# RHTO_03032 Indole-3-acetaldehyde reductase (NADPH) in Rhodotorula toruloides

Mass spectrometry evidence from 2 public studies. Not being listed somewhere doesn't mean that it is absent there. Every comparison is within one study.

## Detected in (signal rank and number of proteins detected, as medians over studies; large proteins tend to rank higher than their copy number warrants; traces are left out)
- cultured cells [#910 of 3000 (2 studies, 690 to 1100)]

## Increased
- xylose vs glucose as sole carbon source [Rhodotorula toruloides CBS 14 cells grown in batch bioreactor cultures under nitrogen limitation]: 3.6x (n=3)

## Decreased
- 120 h stationary phase vs 48 h exponential phase [Rhodotorula toruloides cells grown on xylose in batch bioreactors]: 1.9x (n=3)
- 168 h late stationary phase vs 48 h exponential phase [Rhodotorula toruloides cells grown on xylose in batch bioreactors]: 2.3x (n=3)